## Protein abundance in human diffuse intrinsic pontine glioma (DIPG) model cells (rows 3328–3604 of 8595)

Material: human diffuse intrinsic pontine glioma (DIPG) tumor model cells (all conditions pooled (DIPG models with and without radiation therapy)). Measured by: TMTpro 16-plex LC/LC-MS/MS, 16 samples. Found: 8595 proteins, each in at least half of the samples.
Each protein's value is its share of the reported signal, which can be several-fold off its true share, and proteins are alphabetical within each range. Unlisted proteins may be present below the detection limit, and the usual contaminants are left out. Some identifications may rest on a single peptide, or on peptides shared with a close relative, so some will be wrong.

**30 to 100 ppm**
BRISC complex subunit Abraxas 2 (ABRAXAS2); Lysosomal acid phosphatase (ACP2); 1-acyl-sn-glycerol-3-phosphate acyltransferase epsilon (AGPAT5); Mitochondrial 10-formyltetrahydrofolate dehydrogenase (ALDH1L2); AP-1 complex subunit sigma-1A (AP1S1); Damage-control phosphatase ARMT1 (ARMT1); Atlastin-1 (ATL1); Sodium/potassium-transporting ATPase subunit beta-1 (ATP1B1); Protein transport protein SEC23 (B4E0Q9); BAG family molecular chaperone regulator 5 (BAG5).
Bromodomain adjacent to zinc finger domain protein 2A (BAZ2A); Branched-chain alpha-ketoacid dehydrogenase kinase (BCKDK); Dual E2 ubiquitin-conjugating enzyme/E3 ubiquitin-protein ligase BIRC6 (BIRC6); Calcium/calmodulin-dependent protein kinase type 1 (CAMK1); Protein CASC3 (CASC3); Coiled-coil domain-containing protein 71L (CCDC71L); Cdc42 effector protein 1 (CDC42EP1); Centromere protein V (CENPV); Chromodomain-helicase-DNA-binding protein 1 (CHD1); Calcineurin B homologous protein 1 (CHP1).
Protein CMSS1 (CMSS1); CREB-binding protein (CREBBP); Homeobox protein cut-like 1 (CUX1); Derlin-1 (DERL1); ATP-dependent RNA helicase DHX29 (DHX29); Uncharacterized protein DKFZp686H16220 (DKFZp686H16220); Kinetochore-associated protein DSN1 homolog (DSN1); Selenocysteine-specific elongation factor (EEFSEC); ER membrane protein complex subunit 3 (EMC3); Endoplasmic reticulum metallopeptidase 1 (ERMP1).
Electron transfer flavoprotein-ubiquinone oxidoreductase, mitochondrial (ETFDH); Exosome complex component RRP41 (EXOSC4); Protein FAM107B (FAM107B); Protein FAM98A (FAM98A); Ferritin heavy chain (FTH1); FUN14 domain-containing protein 2 (FUNDC2); UDP-glucose 4-epimerase (GALE); Guanylate-binding protein 1 (GBP1); Glutamate--cysteine ligase catalytic subunit (GCLC); Golgi-associated PDZ and coiled-coil motif-containing protein (GOPC).
Glypican-1 (GPC1); Neuronal membrane glycoprotein M6-a (GPM6A); G protein pathway suppressor 2 (GPS2); Host cell factor 2 (HCFC2); HLA class I histocompatibility antigen, C alpha chain (HLA-C); 3-keto-steroid reductase/17-beta-hydroxysteroid dehydrogenase 7 (HSD17B7); Heat shock 70 kDa protein 14 (HSPA14); Hyccin (HYCC1); U3 small nucleolar ribonucleoprotein protein IMP4 (IMP4); Integrator complex subunit 13 (INTS13).
Protein ITPRID2 (ITPRID2); Kinesin-like protein KIF1B (KIF1B); Kinesin-like protein KIF3A (KIF3A); Kinetochore-associated protein 1 (KNTC1); Leucyl-cystinyl aminopeptidase (LNPEP); Endoplasmic reticulum mannosyl-oligosaccharide 1,2-alpha-mannosidase (MAN1B1); Dual specificity mitogen-activated protein kinase kinase 4 (MAP2K4); MAP kinase-activated protein kinase 3 (MAPKAPK3); Mitochondrial antiviral-signaling protein (MAVS); NADP-dependent malic enzyme (ME1).
Protein MEMO1 (MEMO1); 7SK snRNA methylphosphate capping enzyme (MEPCE); Myeloid leukemia factor 2 (MLF2); Large ribosomal subunit protein uL24m (MRPL24); Large ribosomal subunit protein uL4m (MRPL4); Large ribosomal subunit protein mL65 (MRPS30); Mitochondrial carrier homolog 1 (MTCH1); Serine/threonine-protein kinase Nek7 (NEK7); Serine/threonine-protein kinase Nek9 (NEK9); Nucleoside diphosphate kinase homolog 7 (NME7).
N-myc-interactor (NMI); NPC intracellular cholesterol transporter 1 (NPC1); E3 SUMO-protein ligase NSE2 (NSMCE2); 5'-nucleotidase (NT5E); Nucleoporin p54 (NUP54); Opioid growth factor receptor (OGFR); Oxysterol-binding protein-related protein 9 (OSBPL9); Protein PBDC1 (PBDC1); PDZ and LIM domain protein 1 (PDLIM1); GPI-anchor transamidase (PIGK).
GPI-anchor transamidase component PIGT (PIGT); Paraneoplastic antigen Ma2 (PNMA2); Pogo transposable element with ZNF domain (POGZ); DNA polymerase alpha catalytic subunit (POLA1); RING-type E3 ubiquitin-protein ligase PPIL2 (PPIL2); PPM1F_22300425_363aa; Serine/threonine-protein phosphatase 4 regulatory subunit 3A (PPP4R3A); Serine/threonine-protein phosphatase 4 regulatory subunit 3B (PPP4R3B); Serine/threonine-protein kinase D2 (PRKD2); Complex I-9kD (Q2VYF0).
Rab-like protein 6 (RABL6); RAF proto-oncogene serine/threonine-protein kinase (RAF1); Ribose-5-phosphate isomerase (RPIA); Regulation of nuclear pre-mRNA domain-containing protein 2 (RPRD2); Ras suppressor protein 1 (RSU1); Protein S100-A13 (S100A13); Secretory carrier-associated membrane protein 4 (SCAMP4); Protein SDA1 homolog (SDAD1); Paired amphipathic helix protein Sin3a (SIN3A); Solute carrier family 35 member F6 (SLC35F6).
Sperm-associated antigen 7 (SPAG7); Protein sprouty homolog 4 (SPRY4); Single-stranded DNA-binding protein 3 (SSBP3); Syntaxin-18 (STX18); Mitochondrial import inner membrane translocase subunit Tim17-A (TIMM17A); TRAF2 and NCK-interacting protein kinase (TNIK); Tensin-3 (TNS3); Trafficking protein particle complex subunit 12 (TRAPPC12); Trafficking protein particle complex subunit 6B (TRAPPC6B); E3 ubiquitin-protein ligase TRIM33 (TRIM33).
TRIO and F-actin-binding protein (TRIOBP); Telomerase RNA component interacting RNase (TRIR); Ubiquitin/ISG15-conjugating enzyme E2 L6 (UBE2L6); Ubiquitin-like domain-containing CTD phosphatase 1 (UBLCP1); E3 ubiquitin-protein ligase UBR5 (UBR5); Ufm1-specific protease 2 (UFSP2); Protein unc-119 homolog B (UNC119B); Ubiquitin carboxyl-terminal hydrolase 13 (USP13); Ubiquitin carboxyl-terminal hydrolase 22 (USP22); WW domain-binding protein 2 (WBP2).
WD repeat-containing protein 5 (WDR5); DNA repair protein XRCC4 (XRCC4).

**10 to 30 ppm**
Acetoacetyl-CoA synthetase (AACS); Alpha-aminoadipic semialdehyde synthase, mitochondrial (AASS); ATP-binding cassette sub-family A member 13 (ABCA13); Long-chain-fatty-acid--CoA ligase 4 (ACSL4); 1-acyl-sn-glycerol-3-phosphate acyltransferase alpha (AGPAT1); 1-acyl-sn-glycerol-3-phosphate acyltransferase delta (AGPAT4); Anaphase-promoting complex subunit 1 (ANAPC1); Annexin A2 (ANXA2); AP-2 complex subunit sigma (AP2S1).
DCC-interacting protein 13-beta (APPL2); Arf-GAP with Rho-GAP domain, ANK repeat and PH domain-containing protein 1 (ARAP1); Rho guanine nucleotide exchange factor 12 (ARHGEF12); Calcium-transporting ATPase type 2C member 1 (ATP2C1); cDNA FLJ52214, highly similar to DnaJ homolog subfamily B member 6 (B4DVN1); Cholinesterase (BCHE); 2-oxoisovalerate dehydrogenase subunit alpha, mitochondrial (BCKDHA); Biorientation of chromosomes in cell division protein 1-like 1 (BOD1L1); Probable cysteine--tRNA ligase, mitochondrial (CARS2).
Chromobox protein homolog 2 (CBX2); Cell division cycle protein 27 homolog (CDC27); Hsp90 co-chaperone Cdc37-like 1 (CDC37L1); CDKN2A-interacting protein (CDKN2AIP); CCAAT/enhancer-binding protein zeta (CEBPZ); ATP-dependent Clp protease proteolytic subunit, mitochondrial (CLPP); Conserved oligomeric Golgi complex subunit 7 (COG7); COMM domain-containing protein 10 (COMMD10); COMM domain-containing protein 8 (COMMD8).
Ubiquinone biosynthesis O-methyltransferase, mitochondrial (COQ3); Coronin-2A (CORO2A); Cysteine and glycine-rich protein 1 (CSRP1); Cytochrome b-245 chaperone 1 (CYBC1); Small ribosomal subunit protein mS29 (DAP3); Distal membrane-arm assembly complex protein 2 (DMAC2); Segment polarity protein dishevelled homolog DVL-2 (DVL2); DZIP1L_137834396_870aa; EH domain-binding protein 1 (EHBP1).
Eukaryotic translation initiation factor 1 (EIF1); Translation initiation factor eIF2B subunit delta (EIF2B4); Eukaryotic translation initiation factor 4E transporter (EIF4ENIF1); Protein FAM168A (FAM168A); FAST kinase domain-containing protein 2, mitochondrial (FASTKD2); Fibronectin type III and SPRY domain-containing protein 1 (FSD1); Galactose mutarotase (GALM); Grancalcin (GCA); Vitamin K-dependent gamma-carboxylase (GGCX).
DNA replication complex GINS protein PSF1 (GINS1); Beta-galactosidase (GLB1); Golgi SNAP receptor complex member 1 (GOSR1); Protein GPR107 (GPR107); Peroxin-19 (H0YJ60); HEAT repeat-containing protein 3 (HEATR3); Hypoxia-inducible factor 1-alpha inhibitor (HIF1AN); Homer protein homolog 1 (HOMER1); Heparan sulfate 2-O-sulfotransferase 1 (HS2ST1).
Insulin receptor substrate 2 (IRS2); Iron-sulfur cluster assembly enzyme ISCU (ISCU); Intersectin-1 (ITSN1); Janus kinase and microtubule-interacting protein 1 (JAKMIP1); Alpha-ketoglutarate dehydrogenase component 4 (KGD4); Kinesin-like protein KIF23 (KIF23); KRR1 small subunit processome component homolog (KRR1); Kinase suppressor of Ras 1 (KSR1); Leukocyte receptor cluster member 1 (LENG1).
RNA polymerase-associated protein LEO1 (LEO1); Leucine-rich repeat and calponin homology domain-containing protein 1 (LRCH1); U6 snRNA-associated Sm-like protein LSm1 (LSM1); Lysosomal-trafficking regulator (LYST); Mitogen-activated protein kinase kinase kinase kinase 5 (MAP4K5); Menin (MEN1); Misshapen-like kinase 1 (MINK1); MMS19 nucleotide excision repair protein homolog (MMS19); Mannose-6-phosphate isomerase (MPI).
Small ribosomal subunit protein bS6m (MRPS6); Microtubule cross-linking factor 1 (MTCL1); Neutral cholesterol ester hydrolase 1 (NCEH1); Protein NDRG3 (NDRG3); Nucleolar complex protein 4 homolog (NOC4L); Nucleolar protein 4-like (NOL4L); U3 small nucleolar RNA-associated protein NOL7 (NOL7); Nuclear pore complex protein Nup107 (NUP107); Partitioning defective 3 homolog (PARD3).
Phosducin-like protein (PDCL); PDZ and LIM domain protein 7 (PDLIM7); Pyruvate dehydrogenase phosphatase regulatory subunit, mitochondrial (PDPR); Protein pelota homolog (PELO); PHD finger protein 10 (PHF10); Pleckstrin homology-like domain family B member 1 (PHLDB1); Plastin-1 (PLS1); Myelin P2 protein (PMP2); Nuclear envelope pore membrane protein POM 121 (POM121).
Nuclear envelope pore membrane protein POM 121C (POM121C); POM121 and ZP3 fusion protein (POMZP3); Liprin-beta-1 (PPFIBP1); Protoporphyrinogen oxidase (PPOX); Proline-rich protein 36 (PRR36); Prostaglandin reductase 1 (PTGR1); Periodic tryptophan protein 2 homolog (PWP2); Peroxisomal membrane protein 2 (PXMP2); Transcriptional regulator QRICH1 (QRICH1).
Glutamine and serine-rich protein 1 (QSER1); Ras-related protein Rab-7L1 (RAB29); Ras-related protein Rab-9A (RAB9A); Rab GTPase-binding effector protein 2 (RABEP2); Cell cycle checkpoint protein RAD1 (RAD1); Ran-binding protein 9 (RANBP9); E3 ubiquitin-protein ligase RBBP6 (RBBP6); RNA-binding protein 6 (RBM6); RNA-binding motif, single-stranded-interacting protein 1 (RBMS1).
All-trans-retinol 13,14-reductase (RETSAT); Rhomboid domain-containing protein 2 (RHBDD2); Rho family-interacting cell polarization regulator 1 (RIPOR1); E3 ubiquitin-protein ligase RNF181 (RNF181); Ribonuclease P protein subunit p30 (RPP30); NAD(P)H oxidoreductase RTN4IP1, mitochondrial (RTN4IP1); Protein SAAL1 (SAAL1); Sarcosine dehydrogenase, mitochondrial (SARDH); SAM and SH3 domain-containing protein 1 (SASH1).
SCY1-like protein 2 (SCYL2); Splicing regulator SDE2 (SDE2); Shootin-1 (SHTN1); Solute carrier family 38 member 10 (SLC38A10); Kanadaptin (SLC4A1AP); SWI/SNF-related matrix-associated actin-dependent regulator of chromatin subfamily D member 3 (SMARCD3); Vinexin (SORBS3); Transcription factor SOX-10 (SOX10); SOX10_38380419_519aa.
Transcription factor SOX-5 (SOX5); Splicing regulatory glutamine/lysine-rich protein 1 (SREK1); StAR-related lipid transfer protein 9 (STARD9); Striatin (STRN); SUN domain-containing protein 1 (SUN1); Supervillin (SVIL); Transforming acidic coiled-coil-containing protein 2 (TACC2); Transforming acidic coiled-coil-containing protein 3 (TACC3); Tudor and KH domain-containing protein (TDRKH).
Protein timeless homolog (TIMELESS); Torsin-1A (TOR1A); Quinone oxidoreductase PIG3 (TP53I3); Trafficking protein particle complex subunit 2-like protein (TRAPPC2L); Gamma-taxilin (TXLNG); UDP-N-acetylhexosamine pyrophosphorylase-like protein 1 (UAP1L1); Ubiquitin-conjugating enzyme E2 G2 (UBE2G2); Protein unc-119 homolog A (UNC119); Ubiquitin carboxyl-terminal hydrolase 47 (USP47).
Ubiquitin carboxyl-terminal hydrolase 48 (USP48); U3 small nucleolar RNA-associated protein 15 homolog (UTP15); Protein virilizer homolog (VIRMA); WASH complex subunit 2C (WASHC2C); WD repeat and FYVE domain-containing protein 1 (WDFY1); pre-mRNA 3' end processing protein WDR33 (WDR33); WD repeat-containing protein 37 (WDR37); WD repeat-containing protein 44 (WDR44); Xyloside xylosyltransferase 1 (XXYLT1).
Zinc finger CCHC-type and RNA-binding motif-containing protein 1 (ZCRB1); Zinc finger MYM-type protein 2 (ZMYM2).